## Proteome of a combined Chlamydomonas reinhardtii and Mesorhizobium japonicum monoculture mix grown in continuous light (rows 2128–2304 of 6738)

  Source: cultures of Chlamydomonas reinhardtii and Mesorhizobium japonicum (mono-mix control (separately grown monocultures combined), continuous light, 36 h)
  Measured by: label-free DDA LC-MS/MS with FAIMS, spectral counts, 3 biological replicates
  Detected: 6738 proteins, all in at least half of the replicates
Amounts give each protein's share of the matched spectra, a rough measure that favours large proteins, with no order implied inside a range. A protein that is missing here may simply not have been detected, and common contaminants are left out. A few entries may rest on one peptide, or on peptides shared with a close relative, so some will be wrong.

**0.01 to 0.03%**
gene_or_accession	protein	organism
ALB3.2	Inner membrane ALBINO3-like protein 2, chloroplastic	Chlamydomonas reinhardtii
CHLRE_01g000900v5	Uncharacterized protein	Chlamydomonas reinhardtii
CHLRE_01g001550v5	Translation initiation factor IF-3	Chlamydomonas reinhardtii
CHLRE_01g006150v5	Tr-type G domain-containing protein	Chlamydomonas reinhardtii
CHLRE_01g007774v5	RING-type domain-containing protein	Chlamydomonas reinhardtii
CHLRE_01g009250v5	DNA topoisomerase 2	Chlamydomonas reinhardtii
CHLRE_01g014650v5	Fe2OG dioxygenase domain-containing protein	Chlamydomonas reinhardtii
CHLRE_01g017500v5	SBDS	Chlamydomonas reinhardtii
CHLRE_01g023300v5	Gfo/Idh/MocA-like oxidoreductase N-terminal domain-containing protein	Chlamydomonas reinhardtii
CHLRE_01g025350v5	YdbS-like PH domain-containing protein	Chlamydomonas reinhardtii
CHLRE_01g030200v5	PPM-type phosphatase domain-containing protein	Chlamydomonas reinhardtii
CHLRE_01g032500v5	J domain-containing protein	Chlamydomonas reinhardtii
CHLRE_01g045640v5	Carbohydrate kinase PfkB domain-containing protein	Chlamydomonas reinhardtii
CHLRE_01g049550v5	RanBD1 domain-containing protein	Chlamydomonas reinhardtii
CHLRE_01g053950v5	Uncharacterized protein	Chlamydomonas reinhardtii
CHLRE_01g070567v5	DNA-directed RNA polymerase I subunit rpa49	Chlamydomonas reinhardtii
CHLRE_02g082825v5	serine--tRNA ligase	Chlamydomonas reinhardtii
CHLRE_02g095146v5	Uncharacterized protein	Chlamydomonas reinhardtii
CHLRE_02g098150v5	D-ribulose kinase	Chlamydomonas reinhardtii
CHLRE_02g103400v5	Uncharacterized protein	Chlamydomonas reinhardtii
CHLRE_02g104550v5	Uncharacterized protein	Chlamydomonas reinhardtii
CHLRE_02g108100v5	Peptidase M28 domain-containing protein	Chlamydomonas reinhardtii
CHLRE_02g109550v5	Homoserine dehydrogenase	Chlamydomonas reinhardtii
CHLRE_02g117050v5	Protein kinase domain-containing protein	Chlamydomonas reinhardtii
CHLRE_02g117500v5	hexokinase	Chlamydomonas reinhardtii
CHLRE_02g141250v5	protein-serine/threonine phosphatase	Chlamydomonas reinhardtii
CHLRE_02g145050v5	GHMP kinase N-terminal domain-containing protein	Chlamydomonas reinhardtii
CHLRE_03g155051v5	sphinganine-1-phosphate aldolase	Chlamydomonas reinhardtii
CHLRE_03g155850v5	SPOC domain-containing protein	Chlamydomonas reinhardtii
CHLRE_03g156950v5	Mitochondrial ubiquinol-cytochrome c oxidoreductase subunit 8	Chlamydomonas reinhardtii
CHLRE_03g174750v5	Uncharacterized protein	Chlamydomonas reinhardtii
CHLRE_03g183100v5	Uncharacterized protein	Chlamydomonas reinhardtii
CHLRE_03g187000v5	TATA element modulatory factor 1 TATA binding domain-containing protein	Chlamydomonas reinhardtii
CHLRE_03g202950v5	Calmodulin	Chlamydomonas reinhardtii
CHLRE_03g203750v5	Conserved oligomeric Golgi complex subunit 3	Chlamydomonas reinhardtii
CHLRE_04g215800v5	Sfi1 spindle body domain-containing protein	Chlamydomonas reinhardtii
CHLRE_04g216350v5	NADP-dependent oxidoreductase domain-containing protein	Chlamydomonas reinhardtii
CHLRE_04g217949v5	EF-hand domain-containing protein	Chlamydomonas reinhardtii
CHLRE_04g229948v5	tRNA-dihydrouridine(47) synthase [NAD(P)(+)]	Chlamydomonas reinhardtii
CHLRE_05g230600v5	UV-B photoreceptor	Chlamydomonas reinhardtii
CHLRE_05g241650v5	acylaminoacyl-peptidase	Chlamydomonas reinhardtii
CHLRE_05g241655v5	PDZ domain-containing protein	Chlamydomonas reinhardtii
CHLRE_06g249250v5	Ribosomal protein eL8/eL30/eS12/Gadd45 domain-containing protein	Chlamydomonas reinhardtii
CHLRE_06g261500v5	GST N-terminal domain-containing protein	Chlamydomonas reinhardtii
CHLRE_06g261650v5	Prefoldin subunit 3	Chlamydomonas reinhardtii
CHLRE_06g261700v5	Ribosome assembly factor mrt4	Chlamydomonas reinhardtii
CHLRE_06g262850v5	Uncharacterized protein	Chlamydomonas reinhardtii
CHLRE_06g263300v5	Peroxisomal biogenesis factor 11	Chlamydomonas reinhardtii
CHLRE_06g267100v5	Signal recognition particle subunit SRP68	Chlamydomonas reinhardtii
CHLRE_06g278236v5	Methyltransferase type 11 domain-containing protein	Chlamydomonas reinhardtii
CHLRE_06g279000v5	Proteasome subunit beta	Chlamydomonas reinhardtii
CHLRE_06g280900v5	Golgi SNAP receptor complex member 1	Chlamydomonas reinhardtii
CHLRE_06g291550v5	Uncharacterized protein	Chlamydomonas reinhardtii
CHLRE_06g294450v5	NADP-dependent oxidoreductase domain-containing protein	Chlamydomonas reinhardtii
CHLRE_06g296600v5	Lumazine-binding domain-containing protein	Chlamydomonas reinhardtii
CHLRE_06g306400v5	Aminotransferase class I/classII large domain-containing protein	Chlamydomonas reinhardtii
CHLRE_06g307100v5	LysM domain-containing protein	Chlamydomonas reinhardtii
CHLRE_06g307850v5	Uncharacterized protein	Chlamydomonas reinhardtii
CHLRE_06g308950v5	Reticulon-like protein	Chlamydomonas reinhardtii
CHLRE_07g313143v5	Uncharacterized protein	Chlamydomonas reinhardtii
CHLRE_07g320150v5	Uncharacterized protein	Chlamydomonas reinhardtii
CHLRE_07g326800v5	Serine/threonine-protein phosphatase 5	Chlamydomonas reinhardtii
CHLRE_07g333150v5	Uncharacterized protein	Chlamydomonas reinhardtii
CHLRE_07g335300v5	3-oxoacyl-[acyl-carrier-protein] synthase	Chlamydomonas reinhardtii
CHLRE_07g340900v5	Cytokinin riboside 5'-monophosphate phosphoribohydrolase	Chlamydomonas reinhardtii
CHLRE_07g343850v5	Armadillo repeat-containing protein 6	Chlamydomonas reinhardtii
CHLRE_07g352850v5	Uncharacterized protein	Chlamydomonas reinhardtii
CHLRE_07g357900v5	Calnexin	Chlamydomonas reinhardtii
CHLRE_08g358522v5	Peptidase C1A papain C-terminal domain-containing protein	Chlamydomonas reinhardtii
CHLRE_08g364700v5	RRM domain-containing protein	Chlamydomonas reinhardtii
CHLRE_08g365600v5	thiamine phosphate synthase	Chlamydomonas reinhardtii
CHLRE_08g365825v5	carotenoid 9,10-dioxygenase	Chlamydomonas reinhardtii
CHLRE_08g367300v5	Uncharacterized protein	Chlamydomonas reinhardtii
CHLRE_08g371650v5	Uncharacterized protein	Chlamydomonas reinhardtii
CHLRE_08g384200v5	GB1/RHD3-type G domain-containing protein	Chlamydomonas reinhardtii
CHLRE_09g393728v5	SET domain-containing protein	Chlamydomonas reinhardtii
CHLRE_09g396400v5	Bi-ubiquitin	Chlamydomonas reinhardtii
CHLRE_09g398252v5	Uncharacterized protein	Chlamydomonas reinhardtii
CHLRE_09g400960v5	Glycosyltransferase	Chlamydomonas reinhardtii
CHLRE_09g401900v5	VWFA domain-containing protein	Chlamydomonas reinhardtii
CHLRE_09g405800v5	CBS domain-containing protein	Chlamydomonas reinhardtii
CHLRE_09g410250v5	Uncharacterized protein	Chlamydomonas reinhardtii
CHLRE_09g413750v5	4-aminobutyrate aminotransferase	Chlamydomonas reinhardtii
CHLRE_09g417250v5	EGF-like domain-containing protein	Chlamydomonas reinhardtii
CHLRE_10g417950v5	Ribosome biogenesis protein BOP1 homolog	Chlamydomonas reinhardtii
CHLRE_10g420400v5	Exportin-5 C-terminal domain-containing protein	Chlamydomonas reinhardtii
CHLRE_10g420550v5	C-terminal processing peptidase	Chlamydomonas reinhardtii
CHLRE_10g423800v5	Uncharacterized protein	Chlamydomonas reinhardtii
CHLRE_10g424850v5	Uncharacterized protein	Chlamydomonas reinhardtii
CHLRE_10g429200v5	SET domain-containing protein	Chlamydomonas reinhardtii
CHLRE_10g433100v5	Uncharacterized protein	Chlamydomonas reinhardtii
CHLRE_10g455000v5	Protein kinase domain-containing protein	Chlamydomonas reinhardtii
CHLRE_10g463350v5	Uncharacterized protein	Chlamydomonas reinhardtii
CHLRE_11g467639v5	Transcription factor 25	Chlamydomonas reinhardtii
CHLRE_11g474950v5	Uncharacterized protein	Chlamydomonas reinhardtii
CHLRE_12g484700v5	Uncharacterized protein	Chlamydomonas reinhardtii
CHLRE_12g490650v5	Uncharacterized protein	Chlamydomonas reinhardtii
CHLRE_12g497900v5	Uncharacterized protein	Chlamydomonas reinhardtii
CHLRE_12g502050v5	Uncharacterized protein	Chlamydomonas reinhardtii
CHLRE_12g504550v5	Histone H2B	Chlamydomonas reinhardtii
CHLRE_12g513750v5	Glutaredoxin domain-containing protein	Chlamydomonas reinhardtii
CHLRE_12g515500v5	C2H2-type domain-containing protein	Chlamydomonas reinhardtii
CHLRE_12g520200v5	CREG-like beta-barrel domain-containing protein	Chlamydomonas reinhardtii
CHLRE_12g521200v5	Replication factor C subunit 1	Chlamydomonas reinhardtii
CHLRE_12g551950v5	Protein LHCP TRANSLOCATION DEFECT	Chlamydomonas reinhardtii
CHLRE_12g554700v5	R-SNARE protein, Sec22-family	Chlamydomonas reinhardtii
CHLRE_13g579734v5	Mannosyl-oligosaccharide glucosidase	Chlamydomonas reinhardtii
CHLRE_13g587100v5	Uncharacterized protein	Chlamydomonas reinhardtii
CHLRE_14g609030v5	CN hydrolase domain-containing protein	Chlamydomonas reinhardtii
CHLRE_14g610501v5	Uncharacterized protein	Chlamydomonas reinhardtii
CHLRE_14g613350v5	Ubiquitin fusion degradation protein	Chlamydomonas reinhardtii
CHLRE_14g628050v5	Conserved oligomeric Golgi complex subunit 1	Chlamydomonas reinhardtii
CHLRE_14g629750v5	Malic enzyme	Chlamydomonas reinhardtii
CHLRE_16g649350v5	Uncharacterized protein	Chlamydomonas reinhardtii
CHLRE_16g650550v5	Nucleoside diphosphate kinase	Chlamydomonas reinhardtii
CHLRE_16g651000v5	Replication protein A subunit	Chlamydomonas reinhardtii
CHLRE_16g656950v5	Uncharacterized protein	Chlamydomonas reinhardtii
CHLRE_16g659600v5	CCAAT-binding factor domain-containing protein	Chlamydomonas reinhardtii
CHLRE_16g659850v5	Uncharacterized protein	Chlamydomonas reinhardtii
CHLRE_16g660390v5	Sulfotransferase domain-containing protein	Chlamydomonas reinhardtii
CHLRE_16g663400v5	Uncharacterized protein	Chlamydomonas reinhardtii
CHLRE_16g663450v5	Uncharacterized protein	Chlamydomonas reinhardtii
CHLRE_16g664600v5	NADH dehydrogenase [ubiquinone] 1 alpha subcomplex subunit 13	Chlamydomonas reinhardtii
CHLRE_16g665400v5	Small nuclear ribonucleoprotein Sm D1	Chlamydomonas reinhardtii
CHLRE_16g675850v5	Acyl-CoA dehydrogenase	Chlamydomonas reinhardtii
CHLRE_16g684650v5	Uncharacterized protein	Chlamydomonas reinhardtii
CHLRE_16g694208v5	PHD-type domain-containing protein	Chlamydomonas reinhardtii
CHLRE_17g705500v5	Pherophorin domain-containing protein	Chlamydomonas reinhardtii
CHLRE_17g715750v5	Uncharacterized protein	Chlamydomonas reinhardtii
CHLRE_17g718950v5	Ribulose bisphosphate carboxylase/oxygenase activase, chloroplastic	Chlamydomonas reinhardtii
CHLRE_17g721600v5	USP domain-containing protein	Chlamydomonas reinhardtii
CHLRE_17g728150v5	Uncharacterized protein	Chlamydomonas reinhardtii
CHLRE_17g736900v5	Uncharacterized protein	Chlamydomonas reinhardtii
CHLRE_24g755497v5	Uncharacterized protein	Chlamydomonas reinhardtii
cobT	Nicotinate-nucleotide--dimethylbenzimidazole phosphoribosyltransferase	Mesorhizobium japonicum
cysD	Sulfate adenylyltransferase subunit 2	Mesorhizobium japonicum
der	GTPase Der	Mesorhizobium japonicum
dut	Deoxyuridine 5'-triphosphate nucleotidohydrolase	Mesorhizobium japonicum
dxs	1-deoxy-D-xylulose-5-phosphate synthase	Mesorhizobium japonicum
glnB	Nitrogen regulatory protein P-II	Mesorhizobium japonicum
lpxD	UDP-3-O-acylglucosamine N-acyltransferase	Mesorhizobium japonicum
pckA	Phosphoenolpyruvate carboxykinase (ATP)	Mesorhizobium japonicum
petJ	Cytochrome c6, chloroplastic	Chlamydomonas reinhardtii
rplT	Large ribosomal subunit protein bL20	Mesorhizobium japonicum
rpmD	Large ribosomal subunit protein uL30	Mesorhizobium japonicum
suhB	Inositol-1-monophosphatase	Mesorhizobium japonicum
tyrS	Tyrosine--tRNA ligase	Mesorhizobium japonicum
WP_010909527.1	molybdopterin molybdotransferase MoeA	Mesorhizobium japonicum
WP_010909616.1	peptidylprolyl isomerase	Mesorhizobium japonicum
WP_010909886.1	peptidoglycan DD-metalloendopeptidase family protein	Mesorhizobium japonicum
WP_010910753.1	aldehyde dehydrogenase family protein	Mesorhizobium japonicum
WP_010911356.1	KpsF/GutQ family sugar-phosphate isomerase	Mesorhizobium japonicum
WP_010912074.1	GNAT family N-acetyltransferase	Mesorhizobium japonicum
WP_010912293.1	ubiquinone biosynthesis hydroxylase	Mesorhizobium japonicum
WP_010912935.1	bifunctional tRNA (adenosine(37)-N6)-threonylcarbamoyltransferase complex ATPase subunit type 1 TsaE/phosphotransferase	Mesorhizobium japonicum
WP_010912983.1	glycerate kinase	Mesorhizobium japonicum
WP_010913011.1	hypothetical protein	Mesorhizobium japonicum
WP_010913184.1	gamma-aminobutyraldehyde dehydrogenase	Mesorhizobium japonicum
WP_010913276.1	cytochrome c family protein	Mesorhizobium japonicum
WP_010913282.1	DNA polymerase III subunit gamma/tau	Mesorhizobium japonicum
WP_010913898.1	ABC transporter substrate-binding protein	Mesorhizobium japonicum
WP_010914344.1	dihydrodipicolinate synthase family protein	Mesorhizobium japonicum
WP_010914417.1	alpha-hydroxy-acid oxidizing protein	Mesorhizobium japonicum
WP_010914783.1	ABC transporter substrate-binding protein	Mesorhizobium japonicum
WP_010915006.1	branched-chain amino acid aminotransferase	Mesorhizobium japonicum
WP_010915173.1	beta-ketoacyl-ACP synthase II	Mesorhizobium japonicum
WP_010915904.1	ABC transporter substrate-binding protein	Mesorhizobium japonicum
WP_010915937.1	plasmid partitioning protein RepA	Mesorhizobium japonicum
WP_010916028.1	L-aspartate oxidase	Mesorhizobium japonicum
WP_044547442.1	cysteine desulfurase-like protein	Mesorhizobium japonicum
WP_044548306.1	homospermidine synthase	Mesorhizobium japonicum
WP_044548864.1	imelysin family protein	Mesorhizobium japonicum
WP_044550107.1	cystathionine beta-lyase	Mesorhizobium japonicum
WP_044550471.1	L,D-transpeptidase	Mesorhizobium japonicum
WP_044551355.1	dihydrodipicolinate synthase family protein	Mesorhizobium japonicum
WP_052292088.1	hypothetical protein	Mesorhizobium japonicum
WP_244420689.1	insulinase family protein	Mesorhizobium japonicum